== PNPT1 – polyribonucleotide nucleotidyltransferase in Felis catus ==

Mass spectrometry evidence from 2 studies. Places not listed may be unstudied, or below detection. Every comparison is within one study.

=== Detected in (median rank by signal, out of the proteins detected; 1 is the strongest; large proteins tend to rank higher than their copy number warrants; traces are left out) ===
• renal medulla  no. 880 of 2400 (1 study)
• oocytes  no. 1000 of 3200 (1 study)
• renal cortex  no. 950 of 2600 (1 study)